Homo sapiens SEC61B (Protein transport protein Sec61 subunit beta) (entries 1 to 242 of 968)

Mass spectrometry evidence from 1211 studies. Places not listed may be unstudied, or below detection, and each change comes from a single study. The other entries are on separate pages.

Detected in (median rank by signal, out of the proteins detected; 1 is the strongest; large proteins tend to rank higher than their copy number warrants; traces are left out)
- IMR-90 cells  no. 58 of 7500 (1 study)
- exocrine pancreas  no. 130 of 5800 (2 studies, 71 to 180)
- gingival epithelial cells  no. 61 of 1100 (1 study)
- Flp-In T-REx 293 cells  no. 240 of 8300 (1 study)
- SK-MEL-147 cells  no. 300 of 8000 (1 study)
- BLM cells  no. 310 of 7700 (1 study)
- cholangiocytes  no. 310 of 7500 (1 study)
- CuFi-5 cells  no. 220 of 3700 (1 study)
- CD4+ CAR-T cells  no. 260 of 5100 (1 study)
- NCI-H1975 cells  no. 380 of 7900 (1 study)
- induced hepatocytes  no. 330 of 5900 (1 study)
- amniotic fluid cells  no. 220 of 2700 (1 study)
- A431 cells  no. 340 of 6200 (4 studies, 150 to 1100)
- myotubes  no. 270 of 3700 (2 studies, 260 to 280)
- blood outgrowth endothelial cells  no. 410 of 8300 (1 study)
- lung endothelial cells  no. 420 of 8500 (1 study)
- kidney endothelial cells  no. 420 of 8500 (1 study)
- leukemic stem/progenitor cells  no. 410 of 7800 (1 study)
- telencephalic organoids  no. 360 of 5900 (1 study)
- liver endothelial cells  no. 440 of 8400 (1 study)
- cardiac endothelial cells  no. 440 of 8400 (1 study)
- endothelial colony forming cells  no. 440 of 8300 (1 study)
- intracellular in epithelial cells (Pseudomonas aeruginosa with Homo sapiens)  no. 320 of 4200 (1 study)
- brain endothelial cells  no. 460 of 8500 (1 study)
- rectal cancer  no. 310 of 4000 (1 study)
- hepatic stellate cells  no. 410 of 6400 (1 study)
- MFM223 and MDA-MB-231 cells  no. 440 of 6900 (1 study)
- fibroblasts  no. 360 of 4700 (5 studies, 200 to 3200)
- liver sinusoidal endothelial cells  no. 440 of 6800 (1 study)
- intrahepatic cholangiocarcinoma cell lines  no. 280 of 2700 (1 study)
- AC16 cells  no. 440 of 6500 (2 studies, 350 to 520)
- Merkel cell carcinoma xenograft tumor (Homo sapiens with Mus musculus)  no. 560 of 11000 (1 study)
- PSN1 cells  no. 520 of 8900 (1 study)
- Huh7 xenograft tumor (Homo sapiens with Mus musculus)  no. 370 of 4400 (1 study)
- mobilized peripheral blood CD34+ cells  no. 520 of 8300 (1 study)
- LPS141 cells  no. 460 of 6600 (1 study)
- LX-2 cells  no. 500 of 7300 (2 studies, 190 to 810)
- A375R cells  no. 450 of 5600 (1 study)
- MEG-01 cells  no. 530 of 7300 (2 studies, 270 to 780)
- Huh7 cells (Homo sapiens with Dengue virus)  no. 270 of 1800 (1 study)
- SW1463 cells  no. 580 of 8600 (1 study)
- stratum corneum  no. 380 of 3500 (1 study)
- NCI-H23 cells  no. 490 of 6100 (2 studies, 300 to 680)
- bone marrow mesenchymal stromal cells  no. 440 of 4800 (2 studies, 400 to 490)
- HMy2.C1R cells  no. 580 of 7700 (1 study)
- iPSC-derived midbrain dopaminergic neurons  no. 550 of 6800 (2 studies, 290 to 800)
- JHOC-5 cells  no. 550 of 6900 (2 studies, 270 to 830)
- pancreatic islets  no. 460 of 4700 (3 studies, 440 to 1200)
- NBL-S cells  no. 430 of 3900 (1 study)
- KGN cells  no. 440 of 4100 (3 studies, 360 to 1600)
- KM12SM cells  no. 570 of 6700 (1 study)
- microglia  no. 590 of 7200 (1 study)
- H1975 cells  no. 390 of 3000 (1 study)
- RD cells  no. 640 of 7700 (2 studies, 400 to 870)
- jejunal enteroids  no. 600 of 6700 (1 study)
- AMO-1 cells  no. 540 of 5300 (1 study)
- pancreas  no. 450 of 3600 (6 studies, 370 to 750)
- glioma stem cells  no. 640 of 7000 (3 studies, 380 to 780)
- pheochromocytoma cells  no. 460 of 3600 (1 study)
- LS174T cells  no. 590 of 6000 (1 study)
- neuroepithelial stem cells  no. 440 of 3200 (1 study)
- SK-MEL-2 cells  no. 630 of 6600 (1 study)
- liver metastasis  no. 660 of 7000 (1 study)
- EBC-1 cells  no. 550 of 5000 (2 studies, 550 to 560)
- H460 cells  no. 550 of 4800 (2 studies, 360 to 750)
- prostate cancer organoids  no. 680 of 7100 (1 study)
- colon organoids  no. 700 of 7500 (1 study)
- head and neck squamous cell carcinoma tumor  no. 780 of 9200 (1 study)
- ERα-CALUX cells  no. 560 of 4700 (1 study)
- EA.hy926 cells  no. 730 of 7900 (2 studies, 280 to 1200)
- KM12C cells  no. 680 of 6800 (1 study)
- skin fibroblasts  no. 550 of 4400 (7 studies, 200 to 1000)
- SCC-25 cells  no. 480 of 3300 (1 study)
- testicular peritubular cells  no. 420 of 2600 (2 studies, 180 to 660)
- SW620 cells  no. 700 of 6800 (3 studies, 440 to 3700)
- lung adenocarcinoma cells  no. 640 of 5600 (3 studies, 540 to 710)
- articular chondrocytes  no. 540 of 4000 (2 studies, 430 to 650)
- OE33 cells  no. 640 of 5500 (1 study)
- NCI-H292 cells  no. 670 of 6000 (1 study)
- trophectoderm-like cells  no. 810 of 8600 (1 study)
- OMM2.3 cells  no. 500 of 3300 (1 study)
- HGEK-16 gingival keratinocytes (Homo sapiens with Aggregatibacter aphrophilus)  no. 500 of 3300 (1 study)
- Huh7 cells  no. 720 of 6500 (14 studies, middle half 520 to 1500)
- GSC456 glioblastoma stem cells  no. 740 of 7000 (1 study)
- iPSC-derived astrocytes  no. 740 of 6800 (4 studies, 490 to 1100)
- transplanted colon organoids  no. 620 of 4700 (1 study)
- HT-1080 cells  no. 640 of 5000 (5 studies, 420 to 1800)
- NT2 cells  no. 720 of 6100 (2 studies, 440 to 990)
- jejunal enterocytes  no. 730 of 6200 (1 study)
- RCC4 cells  no. 740 of 6300 (1 study)
- hTERT-BJ-5ta fibroblasts  no. 450 of 2300 (1 study)
- bone marrow  no. 580 of 3800 (2 studies, 440 to 730)
- neural stem cells  no. 860 of 8400 (2 studies, 590 to 1100)
- pluripotent stem cells  no. 710 of 5600 (1 study)
- AML cells  no. 740 of 6000 (3 studies, 560 to 930)
- ES-2 cells  no. 660 of 4800 (1 study)
- exocrine pancreas parenchyma  no. 470 of 2500 (1 study)
- HFF-1 cells  no. 650 of 4700 (4 studies, 400 to 840)
- dermal fibroblasts  no. 700 of 5300 (10 studies, middle half 330 to 1000)
- CD8+ CAR-T cells  no. 770 of 6400 (1 study)
- neurons  no. 730 of 5800 (1 study)
- lung microvascular endothelial cells  no. 660 of 4600 (1 study)
- MD55A3 cells  no. 860 of 7700 (1 study)
- BEAS-2B cells  no. 710 of 5100 (2 studies, 470 to 940)
- A2780 cells  no. 840 of 7300 (3 studies, 640 to 3400)
- HGEK-16 gingival keratinocytes (Homo sapiens with Aggregatibacter actinomycetemcomitans)  no. 580 of 3300 (1 study)
- A549-ACE2 cells (Homo sapiens with Severe acute respiratory syndrome-related coronavirus)  no. 760 of 5700 (1 study)
- iPSC-derived dopaminergic neurons  no. 950 of 8800 (1 study)
- HGEK-16 gingival keratinocytes  no. 560 of 3100 (1 study)
- blastocyst  no. 770 of 5800 (1 study)
- hepatocytes  no. 610 of 3500 (7 studies, 330 to 1200)
- MNT-1 cells  no. 770 of 5800 (2 studies, 560 to 990)
- kidney organoids  no. 630 of 3800 (2 studies, 580 to 680)
- neural progenitor cells  no. 870 of 7300 (3 studies, 820 to 1100)
- colorectal adenoma  no. 740 of 5200 (2 studies, 670 to 800)
- iPSC-derived cardioids  no. 700 of 4600 (1 study)
- 451Lu cells  no. 650 of 4000 (1 study)
- MV4-11 cells  no. 820 of 6300 (6 studies, 370 to 1800)
- HEK293 Flp-In cells  no. 960 of 8400 (1 study)
- HepG2 cells  no. 810 of 6000 (18 studies, middle half 400 to 1200)
- hESC-derived organoids  no. 890 of 7200 (1 study)
- skin organoid epidermis  no. 880 of 7100 (1 study)
- HMEC-1 cells  no. 610 of 3300 (1 study)
- CHME3 cells  no. 650 of 3800 (1 study)
- duodenum  no. 360 of 1200 (1 study)
- adrenal gland  no. 890 of 6900 (2 studies, 690 to 1100)
- CD4+ T cells  no. 940 of 7700 (3 studies, 770 to 1200)
- H441 cells  no. 940 of 7600 (3 studies, 700 to 1900)
- iPSC-derived cardiomyocyte differentiation culture  no. 720 of 4400 (1 study)
- SH-SY5Y cells  no. 940 of 7300 (14 studies, middle half 600 to 2100)
- KURAMOCHI cells  no. 780 of 5100 (1 study)
- breast cell lines  no. 530 of 2300 (1 study)
- HEL cells  no. 820 of 5500 (1 study)
- OVSAHO cells  no. 780 of 5000 (1 study)
- diffuse intrinsic pontine glioma cells  no. 560 of 2600 (1 study)
- umbilical vein endothelial cells  no. 820 of 5400 (5 studies, 450 to 2000)
- cultured cancer cells  no. 1000 of 8300 (1 study)
- Huh7 cells (Homo sapiens with Zika virus)  no. 480 of 1800 (1 study)
- distal colon  no. 450 of 1600 (1 study)
- NLF cells  no. 680 of 3600 (1 study)
- jejunal mucosa  no. 910 of 6400 (1 study)
- double-positive cells  no. 870 of 5800 (1 study)
- intestinal organoid monolayers (Homo sapiens with microbial community)  no. 910 of 6300 (1 study)
- NIH:OVCAR-3 cells  no. 810 of 4900 (1 study)
- prostate cancer cells  no. 1100 of 8400 (2 studies, 860 to 1200)
- intermediate monocytes  no. 740 of 4100 (1 study)
- 2-cell embryo  no. 900 of 6100 (1 study)
- colon cancer cells  no. 910 of 6100 (1 study)
- tumor pericytes  no. 870 of 5600 (1 study)
- ascending colon  no. 560 of 2300 (1 study)
- HSC-6 cells  no. 680 of 3200 (1 study)
- granulosa cells  no. 750 of 4000 (4 studies, 250 to 1700)
- liver  no. 820 of 4700 (19 studies, middle half 650 to 1300)
- hepatocyte spheroids  no. 670 of 3200 (3 studies, 600 to 1400)
- THP-1 cells (Homo sapiens with Mycobacterium marinum)  no. 660 of 3100 (1 study)
- LN-18 cells  no. 570 of 2300 (1 study)
- SCC61 cells  no. 690 of 3300 (1 study)
- differentiated neural progenitor cells  no. 930 of 5900 (1 study)
- dermal lymphatic endothelial cells  no. 830 of 4600 (1 study)
- cardiac fibroblasts  no. 760 of 3900 (1 study)
- MOLM-13 cells  no. 930 of 5800 (3 studies, 500 to 1500)
- IGROV1 cells  no. 880 of 5200 (1 study)
- low-density neutrophils  no. 700 of 3200 (1 study)
- CaOV3 cells  no. 880 of 5000 (1 study)
- T cells  no. 760 of 3700 (7 studies, 230 to 1400)
- iPSC-derived midbrain progenitor cells  no. 1000 of 6700 (1 study)
- LGG275 astrocytoma cells  no. 910 of 5300 (1 study)
- HGEK-16 gingival keratinocytes (Homo sapiens with Aggregatibacter aphrophilus with Aggregatibacter actinomycetemcomitans)  no. 720 of 3300 (1 study)
- podocytes  no. 640 of 2700 (2 studies, 510 to 780)
- primary hepatocytes  no. 880 of 4900 (3 studies, 680 to 930)
- HPNE cells  no. 880 of 4900 (1 study)
- Kasumi-1 cells  no. 910 of 5200 (2 studies, 780 to 1000)
- proximal colon  no. 500 of 1600 (1 study)
- HT-29 cells  no. 1100 of 7500 (5 studies, 360 to 3800)
- gastric cancer cell lines  no. 1100 of 7500 (1 study)
- colon goblet cells  no. 1100 of 6800 (1 study)
- monocyte-derived macrophages  no. 920 of 5000 (8 studies, middle half 780 to 1100)
- olfactory neuroepithelial cells  no. 710 of 2900 (1 study)
- synovial fibroblasts  no. 830 of 4100 (2 studies, 700 to 960)
- PC-3 cells  no. 1100 of 6900 (7 studies, 570 to 1500)
- thoracic aorta  no. 1100 of 6800 (1 study)
- brain microvascular endothelial cells  no. 920 of 4900 (5 studies, 500 to 1200)
- C3A cells  no. 780 of 3400 (1 study)
- H1299 cells  no. 1100 of 7300 (3 studies, 550 to 1900)
- medulloblastoma tumor  no. 1200 of 8300 (1 study)
- chronic lymphocytic leukemia cells  no. 860 of 4000 (2 studies, 780 to 930)
- QBI-293 cells  no. 1100 of 7000 (1 study)
- WM-266-4 cells  no. 670 of 2500 (1 study)
- kidney tubules  no. 960 of 5000 (1 study)
- HEK293 cells  no. 1000 of 6000 (46 studies, middle half 720 to 1600)
- frontal lobe  no. 750 of 3000 (1 study)
- RMG-1 cells  no. 690 of 2500 (1 study)
- pancreatic cancer cells  no. 1100 of 6300 (3 studies, 660 to 1100)
- SK-N-BE(2) cells  no. 1100 of 6600 (2 studies, 550 to 1700)
- NCI-H660 cells  no. 1300 of 9500 (1 study)
- macrophages  no. 830 of 3600 (2 studies, 710 to 940)
- HUVEC  no. 1100 of 6000 (7 studies, 390 to 3000)
- H1944 cells  no. 710 of 2700 (1 study)
- DLD-1 cells  no. 900 of 4200 (8 studies, middle half 870 to 1200)
- astrocytes  no. 880 of 4000 (3 studies, 400 to 1600)
- differentiated neurons  no. 790 of 3200 (1 study)
- BeWo b30 cells  no. 890 of 4000 (1 study)
- N/TERT-1 keratinocytes  no. 1200 of 6900 (1 study)
- DKFZ-BT66 cells  no. 1100 of 5700 (1 study)
- hCMEC/D3 cells  no. 1000 of 5500 (2 studies, 800 to 1300)
- bone marrow plasma cells  no. 1000 of 4900 (2 studies, 260 to 1700)
- Mono-Mac-6 cells  no. 1100 of 6000 (1 study)
- skin tumor  no. 1100 of 6500 (1 study)
- SNU-387 cells  no. 1100 of 6300 (2 studies, 1100 to 1200)
- brain organoids (Homo sapiens with Oropouche virus)  no. 1000 of 5200 (1 study)
- MUTZ-3 cells  no. 930 of 4200 (1 study)
- induced pluripotent stem cells  no. 1200 of 7300 (18 studies, middle half 650 to 2300)
- HepAD38 cells  no. 960 of 4400 (1 study)
- iPSC-derived cardiomyocytes  no. 990 of 4600 (6 studies, 400 to 1800)
- HFF-1 cells (Homo sapiens with Monkeypox virus)  no. 800 of 3000 (1 study)
- aortic valve  no. 900 of 3800 (1 study)
- pancreatic tumor  no. 1300 of 7600 (3 studies, 850 to 1400)
- MCF10A cells  no. 1100 of 5600 (9 studies, middle half 740 to 1800)
- liver microtissues  no. 540 of 1300 (1 study)
- NCI-H2030 cells  no. 1100 of 5600 (2 studies, 900 to 1300)
- MIA PaCa-2 cells  no. 1100 of 5200 (11 studies, middle half 710 to 2100)
- GAMG cells  no. 1200 of 7000 (2 studies, 1200 to 1300)
- A549 cells  no. 1200 of 6300 (28 studies, middle half 990 to 2400)
- EGI-1 cells  no. 1100 of 5800 (1 study)
- glioblastoma stem cells  no. 820 of 2900 (2 studies, 540 to 1100)
- LNCaP cells  no. 1200 of 6100 (6 studies, 810 to 1500)
- MDA-MB-435 cells  no. 680 of 2000 (1 study)
- SK-MEL-28 cells  no. 1300 of 7000 (2 studies, 620 to 1900)
- colon  no. 1000 of 4400 (7 studies, 680 to 2900)
- SQ20B cells  no. 870 of 3200 (1 study)
- Mast97 cells  no. 1400 of 8700 (1 study)
- patient-derived tumoroids  no. 1300 of 6600 (1 study)
- Panc-1 cells  no. 1300 of 6600 (5 studies, 730 to 3100)
- UM-UC-3 cells  no. 1100 of 5200 (1 study)
- OCI-AML2 cells  no. 1100 of 5200 (2 studies, 470 to 1800)
- midbrain organoids  no. 1200 of 6300 (1 study)
- RPMI-8226 cells  no. 1100 of 4900 (3 studies, 280 to 1900)
- aortic endothelial cells  no. 1200 of 6100 (2 studies, 410 to 2000)
- DKFZ-BT40 cells  no. 1200 of 5600 (1 study)
- KYSE-270 cells  no. 1400 of 8300 (1 study)
- astrocytes (Homo sapiens with Human immunodeficiency virus 1 with Severe acute respiratory syndrome coronavirus 2)  no. 1200 of 5600 (1 study)
- Expi293F cells  no. 920 of 3400 (1 study)